Nuclear versus cytosolic fraction proteins in resting human CD4+ T cells (1 to 484 of 5809)

Untouched CD4+CD25− T cells were isolated from the blood of healthy donors and, without stimulation, split into cytosolic, membrane/organelle and nuclear fractions with a commercial compartment kit. Comparing the nuclear and cytosolic fractions shows which proteins are enriched in each compartment of a resting T cell. Proteins were quantified with isobaric tags relative to a pooled reference.

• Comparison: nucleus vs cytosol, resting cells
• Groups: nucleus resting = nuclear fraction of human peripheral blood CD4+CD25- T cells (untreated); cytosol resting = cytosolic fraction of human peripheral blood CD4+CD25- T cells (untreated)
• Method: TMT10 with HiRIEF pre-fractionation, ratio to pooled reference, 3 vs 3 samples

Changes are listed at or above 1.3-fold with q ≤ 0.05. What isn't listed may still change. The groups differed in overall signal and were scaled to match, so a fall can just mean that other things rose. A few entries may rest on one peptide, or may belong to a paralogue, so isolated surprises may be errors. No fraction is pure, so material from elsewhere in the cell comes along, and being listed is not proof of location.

Of 7532 proteins compared, 2904 were higher and 2905 lower in “nucleus resting” than in “cytosol resting”.

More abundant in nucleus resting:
• ZNF263 zinc finger protein 263; 57-fold
• H3F3B H3 histone, family 3B (H3.3B); 44-fold
• MAFF Transcription factor MafF; 35-fold
• HNRNPR Heterogeneous nuclear ribonucleoprotein R; 33-fold
• H1-3 Histone H1.3; 33-fold
• H1-4 Histone H1.4; 30-fold
• H1-2 Histone H1.2; 30-fold
• CBX8 Chromobox protein homolog 8; 26-fold
• H1-0 Histone H1.0; 26-fold
• VEZF1 vascular endothelial zinc finger 1; 25-fold
• H3-7 Histone H3-7; 25-fold
• PPHLN1 Periphilin-1; 25-fold
• HMGN2 Non-histone chromosomal protein HMG-17; 24-fold
• LRRC56 Leucine-rich repeat-containing protein 56; 24-fold
• LMNA Prelamin-A/C; 22-fold
• HMGN1 Non-histone chromosomal protein HMG-14; 22-fold
• SOX11 Transcription factor SOX-11; 21-fold
• NAIF1 Nuclear apoptosis-inducing factor 1; 20-fold
• HMGN4 High mobility group nucleosome-binding domain-containing protein 4; 20-fold
• MACROH2A1 Core histone macro-H2A.1; 20-fold
• SPIN2B spindlin family member 2B; 20-fold
• H2BC5 Histone H2B type 1-D; 19-fold
• ZFX Zinc finger X-chromosomal protein; 19-fold
• TCOF1 Treacle protein; 18-fold
• IKZF4 IKAROS family zinc finger 4; 18-fold
• H4C1 Histone H4; 18-fold
• POM121C Nuclear envelope pore membrane protein POM 121C; 18-fold
• NOP2 28S rRNA (cytosine(4447)-C(5))-methyltransferase; 18-fold
• H1-5 Histone H1.5; 18-fold
• ZNF397 Zinc finger protein 397; 18-fold
• H3C1 Histone H3.1; 18-fold
• H2AX Histone H2AX; 17-fold
• MYC Myc proto-oncogene protein; 17-fold
• ZMYND11 zinc finger MYND-type containing 11; 17-fold
• NOL6 Nucleolar protein 6; 17-fold
• HNRNPL Heterogeneous nuclear ribonucleoprotein L; 17-fold
• CENPC Centromere protein C; 16-fold
• SUPT3H SPT3 homolog, SAGA and STAGA complex component; 16-fold
• MECP2 Methyl-CpG-binding protein 2; 16-fold
• ZNF335 Zinc finger protein 335; 16-fold
• GLYR1 Cytokine-like nuclear factor N-PAC; 15-fold
• ZNF777 Zinc finger protein 777; 15-fold
• CEBPZ CCAAT/enhancer-binding protein zeta; 15-fold
• TAF4 Transcription initiation factor TFIID subunit 4; 15-fold
• PNN Pinin; 15-fold
• H2AC21 Histone H2A type 2-B; 15-fold
• GATA3 Trans-acting T-cell-specific transcription factor GATA-3; 14-fold
• UTP20 Small subunit processome component 20 homolog; 14-fold
• H2AZ1 Histone H2A.Z; 14-fold
• ING5 Inhibitor of growth protein 5; 14-fold
• MACROH2A2 Core histone macro-H2A.2; 14-fold
• ZNF800 Zinc finger protein 800; 14-fold
• THOC5 THO complex subunit 5; 14-fold
• BCL11B B-cell lymphoma/leukemia 11B; 14-fold
• UBN1 Ubinuclein-1; 14-fold
• TERF1 Telomeric repeat-binding factor 1; 14-fold
• RSL1D1 Ribosomal L1 domain-containing protein 1; 14-fold
• TEF Thyrotroph embryonic factor; 14-fold
• NOC3L Nucleolar complex protein 3 homolog; 13-fold
• HP1BP3 Heterochromatin protein 1-binding protein 3; 13-fold
• PRDM10 PR domain zinc finger protein 10; 13-fold
• PWP2 Periodic tryptophan protein 2 homolog; 13-fold
• INO80B INO80 complex subunit B; 13-fold
• BAZ1B Tyrosine-protein kinase BAZ1B; 13-fold
• HMGA1 High mobility group protein HMG-I/HMG-Y; 13-fold
• MBD1 Methyl-CpG-binding domain protein 1; 13-fold
• TAF3 Transcription initiation factor TFIID subunit 3; 13-fold
• PDS5B Sister chromatid cohesion protein PDS5 homolog B; 12-fold
• ZNF32 Zinc finger protein 32; 12-fold
• PPP1R10 Serine/threonine-protein phosphatase 1 regulatory subunit 10; 12-fold
• KMT5A lysine methyltransferase 5A; 12-fold
• SRCAP Snf2-related CREBBP activator protein; 12-fold
• ZNF91 Zinc finger protein 91; 12-fold
• NOLC1 Nucleolar and coiled-body phosphoprotein 1; 12-fold
• CTDSPL2 CTD small phosphatase-like protein 2; 12-fold
• AZIN2 Antizyme inhibitor 2; 12-fold
• THOC7 THO complex subunit 7; 12-fold
• FLYWCH1 FLYWCH-type zinc finger-containing protein 1; 12-fold
• HMGN3 high mobility group nucleosomal binding domain 3; 12-fold
• FYTTD1 UAP56-interacting factor; 12-fold
• PHF3 PHD finger protein 3; 12-fold
• TOP2B DNA topoisomerase 2-beta; 12-fold
• KRI1 Protein KRI1 homolog; 12-fold
• PDCD11 Protein RRP5 homolog; 12-fold
• AHCTF1 Protein ELYS; 12-fold
• DDX18 ATP-dependent RNA helicase DDX18; 12-fold
• PHF11 PHD finger protein 11; 12-fold
• ZNF326 DBIRD complex subunit ZNF326; 12-fold
• UBTF upstream binding transcription factor, RNA polymerase I; 12-fold
• NFIC Nuclear factor 1 C-type; 12-fold
• BAZ1A Bromodomain adjacent to zinc finger domain protein 1A; 12-fold
• ZC3H14 Zinc finger CCCH domain-containing protein 14; 11-fold
• RPF2 Ribosome production factor 2 homolog; 11-fold
• STAG1 Cohesin subunit SA-1; 11-fold
• PRPF40A pre-mRNA processing factor 40 homolog A; 11-fold
• URB1 Nucleolar pre-ribosomal-associated protein 1; 11-fold
• RBMXL1 RNA binding motif protein, X-linked-like-1; 11-fold
• LMNB1 Lamin-B1; 11-fold
• SAFB2 Scaffold attachment factor B2; 11-fold
• PKNOX1 PBX/knotted 1 homeobox 1; 11-fold
• MT-ND5 NADH-ubiquinone oxidoreductase chain 5; 11-fold
• PAF1 RNA polymerase II-associated factor 1 homolog; 11-fold
• L3MBTL3 Lethal(3)malignant brain tumor-like protein 3; 11-fold
• NABP2 SOSS complex subunit B1; 11-fold
• ADNP2 Activity-dependent neuroprotector homeobox protein 2; 11-fold
• TPR Nucleoprotein TPR; 11-fold
• EP400 E1A-binding protein p400; 11-fold
• PHF2 Lysine-specific demethylase PHF2; 11-fold
• C1orf131 chromosome 1 open reading frame 131; 11-fold
• SRFBP1 Serum response factor-binding protein 1; 11-fold
• CTCF Transcriptional repressor CTCF; 11-fold
• ERH Enhancer of rudimentary homolog; 11-fold
• TEX10 Testis-expressed protein 10; 11-fold
• ESCO1 N-acetyltransferase ESCO1; 11-fold
• PRP4K Serine/threonine-protein kinase PRP4 homolog; 11-fold
• NOP56 Nucleolar protein 56; 11-fold
• THOC2 THO complex subunit 2; 11-fold
• RBBP6 E3 ubiquitin-protein ligase RBBP6; 11-fold
• ATXN7 Ataxin-7; 11-fold
• RBM19 Probable RNA-binding protein 19; 11-fold
• TRA2B Transformer-2 protein homolog beta; 11-fold
• TAF12 Transcription initiation factor TFIID subunit 12; 11-fold
• TAF1 Transcription initiation factor TFIID subunit 1; 11-fold
• TRIP12 E3 ubiquitin-protein ligase TRIP12; 11-fold
• USF1 upstream transcription factor 1; 11-fold
• SP100 Nuclear autoantigen Sp-100; 11-fold
• RBM25 RNA-binding protein 25; 11-fold
• LAS1L Ribosomal biogenesis protein LAS1L; 10-fold
• NOL9 Polynucleotide 5'-hydroxyl-kinase NOL9; 10-fold
• CBX7 Chromobox protein homolog 7; 10-fold
• ZBTB14 Zinc finger and BTB domain-containing protein 14; 10-fold
• PUM3 Pumilio homolog 3; 10-fold
• LMNB2 Lamin-B2; 10-fold
• SINHCAF SIN3-HDAC complex-associated factor; 10-fold
• RRP1B Ribosomal RNA processing protein 1 homolog B; 10-fold
• EPC1 Enhancer of polycomb homolog 1; 10-fold
• TMEM214 Transmembrane protein 214; 10-fold
• RFX1 MHC class II regulatory factor RFX1; 10-fold
• THOC1 THO complex subunit 1; 10-fold
• ARID2 AT-rich interactive domain-containing protein 2; 10-fold
• PSIP1 PC4 and SFRS1-interacting protein; 10-fold
• NOVA2 RNA-binding protein Nova-2; 10-fold
• TFB1M Dimethyladenosine transferase 1, mitochondrial; 10-fold
• MTF2 Metal-response element-binding transcription factor 2; 10-fold
• RNPS1 RNA binding protein with serine rich domain 1; 10-fold
• NHP2 H/ACA ribonucleoprotein complex subunit 2; 10-fold
• ZBTB33 Transcriptional regulator Kaiso; 10-fold
• BPTF bromodomain PHD finger transcription factor; 10-fold
• NCBP3 Nuclear cap-binding protein subunit 3; 10-fold
• CENPB Major centromere autoantigen B; 10-fold
• NAT10 RNA cytidine acetyltransferase; 9.9-fold
• BRD2 Bromodomain-containing protein 2; 9.9-fold
• PHIP PH-interacting protein; 9.9-fold
• EPB41 erythrocyte membrane protein band 4.1; 9.9-fold
• VIRMA Protein virilizer homolog; 9.9-fold
• KDM2A lysine demethylase 2A; 9.9-fold
• ZNF384 Zinc finger protein 384; 9.9-fold
• CCDC86 Coiled-coil domain-containing protein 86; 9.8-fold
• RRP12 RRP12-like protein; 9.8-fold
• XPC DNA repair protein complementing XP-C cells; 9.8-fold
• KANSL2 KAT8 regulatory NSL complex subunit 2; 9.7-fold
• SP140L SP140 nuclear body protein like; 9.7-fold
• KAT7 Histone acetyltransferase KAT7; 9.7-fold
• SLTM SAFB-like transcription modulator; 9.6-fold
• SAFB Scaffold attachment factor B1; 9.6-fold
• NOP10 H/ACA ribonucleoprotein complex subunit 3; 9.6-fold
• ORC1 Origin recognition complex subunit 1; 9.6-fold
• CMAS N-acylneuraminate cytidylyltransferase; 9.6-fold
• MFAP1 Microfibrillar-associated protein 1; 9.6-fold
• DDX52 Probable ATP-dependent RNA helicase DDX52; 9.5-fold
• ZC3H11A Zinc finger CCCH domain-containing protein 11A; 9.5-fold
• GAR1 H/ACA ribonucleoprotein complex subunit 1; 9.5-fold
• CDC5L Cell division cycle 5-like protein; 9.5-fold
• ZNF407 Zinc finger protein 407; 9.5-fold
• GDAP1 Ganglioside-induced differentiation-associated protein 1; 9.4-fold
• MLLT10 Protein AF-10; 9.4-fold
• SP110 Sp110 nuclear body protein; 9.4-fold
• ZNF148 Zinc finger protein 148; 9.4-fold
• SP3 Transcription factor Sp3; 9.4-fold
• ZNF512 Zinc finger protein 512; 9.4-fold
• CDYL Chromodomain Y-like protein; 9.4-fold
• HNRNPDL heterogeneous nuclear ribonucleoprotein D like; 9.4-fold
• NOL8 Nucleolar protein 8; 9.4-fold
• FIP1L1 Pre-mRNA 3'-end-processing factor FIP1; 9.4-fold
• PHF12 PHD finger protein 12; 9.4-fold
• PRC1 protein regulator of cytokinesis 1; 9.4-fold
• ZNF143 Zinc finger protein 143; 9.4-fold
• THAP1 THAP domain-containing protein 1; 9.3-fold
• AATF Protein AATF; 9.3-fold
• RRP7A Ribosomal RNA-processing protein 7 homolog A; 9.3-fold
• ZBTB11 Zinc finger and BTB domain-containing protein 11; 9.3-fold
• NOP58 Nucleolar protein 58; 9.3-fold
• H1-1 Histone H1.1; 9.3-fold
• URB2 Unhealthy ribosome biogenesis protein 2 homolog; 9.3-fold
• KAT5 Histone acetyltransferase KAT5; 9.2-fold
• MTA1 Metastasis-associated protein MTA1; 9.2-fold
• VPS72 Vacuolar protein sorting-associated protein 72 homolog; 9.2-fold
• PBRM1 Protein polybromo-1; 9.1-fold
• SLF2 SMC5-SMC6 complex localization factor protein 2; 9.1-fold
• SMARCA5 SWI/SNF-related matrix-associated actin-dependent regulator of chromatin subfamily A member 5; 9.1-fold
• MALSU1 Mitochondrial assembly of ribosomal large subunit protein 1; 9.1-fold
• SFPQ Splicing factor, proline- and glutamine-rich; 9.1-fold
• RCC1 regulator of chromosome condensation 1; 9.1-fold
• MYEF2 myelin expression factor 2; 9.1-fold
• KMT2B Histone-lysine N-methyltransferase 2B; 9.1-fold
• BHLHE40 Class E basic helix-loop-helix protein 40; 9.1-fold
• ANKRD12 Ankyrin repeat domain-containing protein 12; 9.1-fold
• AFF4 AF4/FMR2 family member 4; 9.1-fold
• TINF2 TERF1-interacting nuclear factor 2; 9.1-fold
• ARID4A AT-rich interactive domain-containing protein 4A; 9.1-fold
• USP36 Ubiquitin carboxyl-terminal hydrolase 36; 9-fold
• C19orf47 Uncharacterized protein C19orf47; 9-fold
• KAT6A Histone acetyltransferase KAT6A; 9-fold
• ZBTB1 Zinc finger and BTB domain-containing protein 1; 9-fold
• UTP11 Probable U3 small nucleolar RNA-associated protein 11; 9-fold
• PHF14 PHD finger protein 14; 9-fold
• TOP1 DNA topoisomerase 1; 9-fold
• ZNF865 Zinc finger protein 865; 9-fold
• RBM15 RNA binding motif protein 15; 9-fold
• SAP18 Histone deacetylase complex subunit SAP18; 8.9-fold
• NUP205 Nuclear pore complex protein Nup205; 8.9-fold
• BUD13 BUD13 homolog; 8.9-fold
• NSA2 Ribosome biogenesis protein NSA2 homolog; 8.9-fold
• NOC2L Nucleolar complex protein 2 homolog; 8.9-fold
• GTF3C3 General transcription factor 3C polypeptide 3; 8.9-fold
• SENP3 Sentrin-specific protease 3; 8.9-fold
• MBD2 Methyl-CpG-binding domain protein 2; 8.9-fold
• DDX21 Nucleolar RNA helicase 2; 8.8-fold
• HMGXB4 HMG domain-containing protein 4; 8.8-fold
• CENPV Centromere protein V; 8.8-fold
• PDS5B PDS5 cohesin associated factor B; 8.8-fold
• ZNF512B Zinc finger protein 512B; 8.8-fold
• UTP14A U3 small nucleolar RNA-associated protein 14 homolog A; 8.8-fold
• FBL rRNA 2'-O-methyltransferase fibrillarin; 8.8-fold
• INO80 INO80 complex subunit; 8.7-fold
• SCAF4 SR-related and CTD-associated factor 4; 8.7-fold
• LRIF1 Ligand-dependent nuclear receptor-interacting factor 1; 8.7-fold
• NLRP8 NACHT, LRR and PYD domains-containing protein 8; 8.7-fold
• RBM5 RNA-binding protein 5; 8.7-fold
• KLF2 Krueppel-like factor 2; 8.7-fold
• CDC73 Parafibromin; 8.6-fold
• ZBTB2 Zinc finger and BTB domain-containing protein 2; 8.6-fold

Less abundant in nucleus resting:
• EIF2B4 Translation initiation factor eIF2B subunit delta; 23-fold
• MT2A Metallothionein-2; 22-fold
• CDC34 cell division cycle 34; 16-fold
• CASP10 Caspase-10; 14-fold
• TMSB4X Thymosin beta-4; 13-fold
• EIF2B4 eukaryotic translation initiation factor 2B subunit delta; 12-fold
• INPP1 Inositol polyphosphate 1-phosphatase; 11-fold
• DNM1L Dynamin-1-like protein; 10-fold
• ARL2BP ADP-ribosylation factor-like protein 2-binding protein; 10-fold
• ARHGDIB Rho GDP-dissociation inhibitor 2; 9.7-fold
• UCHL3 Ubiquitin carboxyl-terminal hydrolase isozyme L3; 9.4-fold
• DNM2 Dynamin-2; 9.4-fold
• KCNAB1 Voltage-gated potassium channel subunit beta-1; 9.3-fold
• POLR2M polymerase (RNA) II subunit M; 9-fold
• RNF130 E3 ubiquitin-protein ligase RNF130; 9-fold
• PRKCZ protein kinase C zeta; 8.7-fold
• COMMD9 COMM domain-containing protein 9; 8.6-fold
• BBS7 BBSome complex member BBS7; 8.6-fold
• PSTPIP1 Proline-serine-threonine phosphatase-interacting protein 1; 8.5-fold
• MTURN maturin, neural progenitor differentiation regulator homolog (Xenopus); 8.5-fold
• MAPKAPK5 mitogen-activated protein kinase-activated protein kinase 5; 8.4-fold
• CAMK2G calcium/calmodulin dependent protein kinase II gamma; 8.3-fold
• PRKX cAMP-dependent protein kinase catalytic subunit PRKX; 8.3-fold
• CASP8 Caspase-8; 8.2-fold
• DPH3 Diphthamide biosynthesis protein 3; 8.2-fold
• MTPN Myotrophin; 8.1-fold
• PDE6D Retinal rod rhodopsin-sensitive cGMP 3',5'-cyclic phosphodiesterase subunit delta; 8.1-fold
• MAP2K2 Dual specificity mitogen-activated protein kinase kinase 2; 8.1-fold
• UBFD1 ubiquitin family domain containing 1; 8.1-fold
• DBNL Drebrin-like protein; 8-fold
• PGK2 Phosphoglycerate kinase 2; 8-fold
• KDM8 Bifunctional peptidase and arginyl-hydroxylase JMJD5; 7.9-fold
• ACAP1 ArfGAP with coiled-coil, ankyrin repeat and PH domains 1; 7.9-fold
• PGAM1 Phosphoglycerate mutase 1; 7.7-fold
• HEMK2 Methyltransferase HEMK2; 7.5-fold
• FAH fumarylacetoacetate hydrolase (fumarylacetoacetase); 7.5-fold
• NRBP2 Nuclear receptor-binding protein 2; 7.4-fold
• SSH3 Protein phosphatase Slingshot homolog 3; 7.4-fold
• MAP2K1 Dual specificity mitogen-activated protein kinase kinase 1; 7.3-fold
• DSCR3 DSCR3 arrestin fold containing; 7.3-fold
• ANXA6 annexin A6; 7.3-fold
• SH3BGRL Adapter SH3BGRL; 7.2-fold
• VPS37B Vacuolar protein sorting-associated protein 37B; 7.2-fold
• GDI1 Rab GDP dissociation inhibitor alpha; 7.2-fold
• TAGLN2 Transgelin-2; 7.1-fold
• NDRG2 NDRG family member 2; 7.1-fold
• NAP1L5 Nucleosome assembly protein 1-like 5; 7.1-fold
• JPT1 Jupiter microtubule associated homolog 1; 7.1-fold
• FBP1 Fructose-1,6-bisphosphatase 1; 7.1-fold
• PRUNE1 Exopolyphosphatase PRUNE1; 7.1-fold
• OTUB1 Ubiquitin thioesterase OTUB1; 7.1-fold
• ADK Adenosine kinase; 7-fold
• YWHAQ 14-3-3 protein theta; 7-fold
• LDHB L-lactate dehydrogenase B chain; 7-fold
• WARS1 Tryptophan--tRNA ligase, cytoplasmic; 7-fold
• DPH6 Diphthine--ammonia ligase; 7-fold
• PGK1 Phosphoglycerate kinase 1; 6.9-fold
• AKT3 RAC-gamma serine/threonine-protein kinase; 6.9-fold
• PDCL3 Phosducin-like protein 3; 6.9-fold
• IRF3 Interferon regulatory factor 3; 6.9-fold
• NME1 Nucleoside diphosphate kinase A; 6.9-fold
• MOCS3 Adenylyltransferase and sulfurtransferase MOCS3; 6.9-fold
• PLS1 Plastin-1; 6.8-fold
• NUBP2 Cytosolic Fe-S cluster assembly factor NUBP2; 6.8-fold
• C14orf119 Uncharacterized protein C14orf119; 6.8-fold
• WDSUB1 WD repeat, SAM and U-box domain-containing protein 1; 6.8-fold
• XPOT Exportin-T; 6.8-fold
• GOT1 Aspartate aminotransferase, cytoplasmic; 6.7-fold
• S100A11 Protein S100-A11; 6.7-fold
• RLIG1 RNA ligase 1; 6.7-fold
• IKBKB Inhibitor of nuclear factor kappa-B kinase subunit beta; 6.7-fold
• WDR54 WD repeat domain 54; 6.7-fold
• IMPACT Protein IMPACT; 6.6-fold
• RGS14 Regulator of G-protein signaling 14; 6.6-fold
• C11orf54 Ester hydrolase C11orf54; 6.6-fold
• ANXA1 Annexin A1; 6.6-fold
• NAT1 Arylamine N-acetyltransferase 1; 6.6-fold
• PSMD4 26S proteasome non-ATPase regulatory subunit 4; 6.6-fold
• RWDD1 RWD domain-containing protein 1; 6.6-fold
• GCHFR GTP cyclohydrolase 1 feedback regulatory protein; 6.6-fold
• MAP2K6 Dual specificity mitogen-activated protein kinase kinase 6; 6.5-fold
• PTPN18 protein tyrosine phosphatase, non-receptor type 18; 6.5-fold
• GFPT1 Glutamine--fructose-6-phosphate aminotransferase [isomerizing] 1; 6.5-fold
• STK17A Serine/threonine-protein kinase 17A; 6.5-fold
• HOPX Homeodomain-only protein; 6.5-fold
• ABRACL Costars family protein ABRACL; 6.5-fold
• KIAA0513 Uncharacterized protein KIAA0513; 6.5-fold
• SEPT7 septin 7; 6.5-fold
• DBI Acyl-CoA-binding protein; 6.5-fold
• PHACTR2 phosphatase and actin regulator 2; 6.4-fold
• TXNDC17 Thioredoxin domain-containing protein 17; 6.4-fold
• NMRK1 Nicotinamide riboside kinase 1; 6.4-fold
• IFT25 Intraflagellar transport protein 25 homolog; 6.4-fold
• GSKIP GSK3B interacting protein; 6.4-fold
• RNF123 E3 ubiquitin-protein ligase RNF123; 6.3-fold
• ENO1 Alpha-enolase; 6.3-fold
• FNTA farnesyltransferase, CAAX box, alpha; 6.3-fold
• NRBP1 Nuclear receptor-binding protein; 6.3-fold
• PPP1R14B Protein phosphatase 1 regulatory subunit 14B; 6.3-fold
• GIMAP7 GTPase IMAP family member 7; 6.3-fold
• AAMP angio associated migratory cell protein; 6.3-fold
• CBR3 Carbonyl reductase [NADPH] 3; 6.3-fold
• ATG4B Cysteine protease ATG4B; 6.3-fold
• NAA50 N(alpha)-acetyltransferase 50, NatE catalytic subunit; 6.3-fold
• SARS1 Serine--tRNA ligase, cytoplasmic; 6.2-fold
• MKNK1 MAP kinase interacting serine/threonine kinase 1; 6.2-fold
• ENO3 Beta-enolase; 6.2-fold
• ZFAND1 AN1-type zinc finger protein 1; 6.2-fold
• AARS1 Alanine--tRNA ligase, cytoplasmic; 6.2-fold
• FNTA Protein farnesyltransferase/geranylgeranyltransferase type-1 subunit alpha; 6.2-fold
• C11orf68 UPF0696 protein C11orf68; 6.2-fold
• TUBA1C tubulin alpha 1c; 6.2-fold
• TKFC Triokinase/FMN cyclase; 6.2-fold
• STK4 Serine/threonine-protein kinase 4; 6.2-fold
• PARVG Gamma-parvin; 6.2-fold
• METAP2 Methionine aminopeptidase 2; 6.2-fold
• EIF5 Eukaryotic translation initiation factor 5; 6.2-fold
• BLVRA Biliverdin reductase A; 6.2-fold
• CBR1 Carbonyl reductase [NADPH] 1; 6.2-fold
• COTL1 Coactosin-like protein; 6.1-fold
• MYLK4 Myosin light chain kinase family member 4; 6.1-fold
• SGTA Small glutamine-rich tetratricopeptide repeat-containing protein alpha; 6.1-fold
• AKR1C3 Aldo-keto reductase family 1 member C3; 6.1-fold
• PTER N-acetyltaurine hydrolase; 6.1-fold
• ANXA6 Annexin A6; 6.1-fold
• SERPINB8 Serpin B8; 6.1-fold
• GSTM3 Glutathione S-transferase Mu 3; 6.1-fold
• FBXO4 F-box protein 4; 6.1-fold
• PEBP1 Phosphatidylethanolamine-binding protein 1; 6.1-fold
• NAA10 N-alpha-acetyltransferase 10; 6.1-fold
• ADSL adenylosuccinate lyase; 6.1-fold
• NIT2 Omega-amidase NIT2; 6.1-fold
• NQO2 NAD(P)H quinone dehydrogenase 2; 6-fold
• MPI mannose phosphate isomerase; 6-fold
• DLGAP4 Disks large-associated protein 4; 6-fold
• RBKS Ribokinase; 6-fold
• GALE UDP-glucose 4-epimerase; 6-fold
• PMM2 Phosphomannomutase 2; 6-fold
• NCALD Neurocalcin-delta; 6-fold
• PDCD4 Programmed cell death protein 4; 6-fold
• MVD Diphosphomevalonate decarboxylase; 6-fold
• BCL10 B-cell CLL/lymphoma 10; 6-fold
• RIMOC1 RAB7A-interacting MON1-CCZ1 complex subunit 1; 6-fold
• ITPA Inosine triphosphate pyrophosphatase; 6-fold
• DCK Deoxycytidine kinase; 5.9-fold
• PGM2L1 Glucose 1,6-bisphosphate synthase; 5.9-fold
• STAT3 Signal transducer and activator of transcription 3; 5.9-fold
• BNIP2 BCL2/adenovirus E1B 19kDa interacting protein 2; 5.9-fold
• SPAG9 C-Jun-amino-terminal kinase-interacting protein 4; 5.9-fold
• ATP6V1G1 V-type proton ATPase subunit G 1; 5.9-fold
• MOCS2 Molybdopterin synthase catalytic subunit; 5.9-fold
• EIF2B1 Translation initiation factor eIF2B subunit alpha; 5.9-fold
• EPHX2 Bifunctional epoxide hydrolase 2; 5.9-fold
• GALK2 N-acetylgalactosamine kinase; 5.9-fold
• GCLC glutamate-cysteine ligase catalytic subunit; 5.9-fold
• NFKBIB NFKB inhibitor beta; 5.9-fold
• PANK2 Pantothenate kinase 2, mitochondrial; 5.9-fold
• YWHAB 14-3-3 protein beta/alpha; 5.9-fold
• C1orf122 Uncharacterized protein C1orf122; 5.9-fold
• NAMPT Nicotinamide phosphoribosyltransferase; 5.9-fold
• DNM3 dynamin 3; 5.9-fold
• CARD16 caspase recruitment domain family member 16; 5.8-fold
• GSTP1 Glutathione S-transferase P; 5.8-fold
• NACA Nascent polypeptide-associated complex subunit alpha, muscle-specific form; 5.8-fold
• GSTM1 Glutathione S-transferase Mu 1; 5.8-fold
• YWHAZ 14-3-3 protein zeta/delta; 5.8-fold
• NEDD8-MDP1 NEDD8-MDP1 readthrough; 5.8-fold
• LCP1 Plastin-2; 5.8-fold
• ARL3 ADP-ribosylation factor-like protein 3; 5.8-fold
• GMFB Glia maturation factor beta; 5.8-fold
• CTU2 Cytoplasmic tRNA 2-thiolation protein 2; 5.8-fold
• STAT5B Signal transducer and activator of transcription 5B; 5.8-fold
• OTULIN Ubiquitin thioesterase otulin; 5.8-fold
• SMAD2 SMAD family member 2; 5.8-fold
• PDPK1 3-phosphoinositide dependent protein kinase 1; 5.8-fold
• TUBB Tubulin beta chain; 5.8-fold
• STYX Serine/threonine/tyrosine-interacting protein; 5.8-fold
• MYH14 Myosin-14; 5.8-fold
• ARHGDIA Rho GDP-dissociation inhibitor 1; 5.7-fold
• FAM107B Protein FAM107B; 5.7-fold
• NUDT16 U8 snoRNA-decapping enzyme; 5.7-fold
• GDI2 Rab GDP dissociation inhibitor beta; 5.7-fold
• GBP1 Guanylate-binding protein 1; 5.7-fold
• NCF4 neutrophil cytosolic factor 4; 5.7-fold
• SERPINB6 serpin family B member 6; 5.7-fold
• SMS Spermine synthase; 5.7-fold
• GYS1 Glycogen [starch] synthase, muscle; 5.7-fold
• IFRD2 Interferon-related developmental regulator 2; 5.7-fold
• PLIN3 Perilipin-3; 5.7-fold
• TALDO1 Transaldolase; 5.7-fold
• PSMD5 26S proteasome non-ATPase regulatory subunit 5; 5.6-fold
• EIF4E2 eukaryotic translation initiation factor 4E family member 2; 5.6-fold
• PPA1 Inorganic pyrophosphatase; 5.6-fold
• CARS1 Cysteine--tRNA ligase, cytoplasmic; 5.6-fold
• UEVLD Ubiquitin-conjugating enzyme E2 variant 3; 5.6-fold
• SEPTIN6 Septin-6; 5.6-fold
• CASP6 Caspase-6; 5.6-fold
• EIF4G3 eukaryotic translation initiation factor 4 gamma 3; 5.6-fold
• NRDC Nardilysin; 5.6-fold
• GBP2 Guanylate-binding protein 2; 5.6-fold
• EEF1A1 Elongation factor 1-alpha 1; 5.6-fold
• RENBP N-acylglucosamine 2-epimerase; 5.6-fold
• MOCS2 molybdenum cofactor synthesis 2; 5.6-fold
• EIF1AX Eukaryotic translation initiation factor 1A, X-chromosomal; 5.6-fold
• ENOPH1 Enolase-phosphatase E1; 5.6-fold
• CRYZL1 Quinone oxidoreductase-like protein 1; 5.6-fold
• TACC3 Transforming acidic coiled-coil-containing protein 3; 5.6-fold
• SERGEF Secretion-regulating guanine nucleotide exchange factor; 5.6-fold
• PRDX2 Peroxiredoxin-2; 5.6-fold
• CAMKK2 calcium/calmodulin dependent protein kinase kinase 2; 5.6-fold
• CCDC43 Coiled-coil domain-containing protein 43; 5.6-fold
• TPI1 Triosephosphate isomerase; 5.6-fold
• SEPT11 septin 11; 5.6-fold
• GLRX Glutaredoxin-1; 5.5-fold
• RGS3 Regulator of G-protein signaling 3; 5.5-fold
• LZTFL1 leucine zipper transcription factor like 1; 5.5-fold
• LTN1 E3 ubiquitin-protein ligase listerin; 5.5-fold
• PFN2 profilin 2; 5.5-fold
• NUDT3 Diphosphoinositol polyphosphate phosphohydrolase 1; 5.5-fold
• TUBB4B Tubulin beta-4B chain; 5.5-fold
• CAPS calcyphosine; 5.5-fold
• PRDX6 Peroxiredoxin-6; 5.5-fold
• DGKA Diacylglycerol kinase alpha; 5.5-fold
• MYD88 myeloid differentiation primary response 88; 5.5-fold
• CTPS1 CTP synthase 1; 5.5-fold
• ARF5 ADP-ribosylation factor 5; 5.5-fold
• DDAH2 Putative hydrolase DDAH2; 5.5-fold
• RNPEP Aminopeptidase B; 5.5-fold
• PUDP Pseudouridine-5'-phosphatase; 5.4-fold
• MVK mevalonate kinase; 5.4-fold
• HIF1AN Hypoxia-inducible factor 1-alpha inhibitor; 5.4-fold
• PRKCB protein kinase C beta; 5.4-fold
• STARD10 StAR related lipid transfer domain containing 10; 5.4-fold
• SLK STE20-like serine/threonine-protein kinase; 5.4-fold
• PIK3CA Phosphatidylinositol 4,5-bisphosphate 3-kinase catalytic subunit alpha isoform; 5.4-fold
• TUBA4A Tubulin alpha-4A chain; 5.4-fold
• USP14 Ubiquitin carboxyl-terminal hydrolase 14; 5.4-fold
• NAGK N-acetylglucosamine kinase; 5.4-fold
• CDV3 Protein CDV3 homolog; 5.4-fold
• VPS25 Vacuolar protein-sorting-associated protein 25; 5.4-fold
• RBBP9 Serine hydrolase RBBP9; 5.4-fold
• PSME1 Proteasome activator complex subunit 1; 5.4-fold

Linker histones H1.0, H1.2, H1.3 and H1.4, HMGN1 and HMGN2, macroH2A.1 and lamin A/C are strongly enriched in the nuclear fraction, as are transcription factors such as ZNF263, VEZF1 and IKZF4. Cytosolic signalling and cytoskeletal proteins such as ARHGDIB, thymosin beta-4, dynamin-2 and caspases 8 and 10 are lower there. Mitochondrial and ER proteins are also modestly higher in the nuclear fraction, and mitochondrial ribosomal proteins such as MRPS12 are an example, possibly because this fraction carries some mitochondrial and ER material.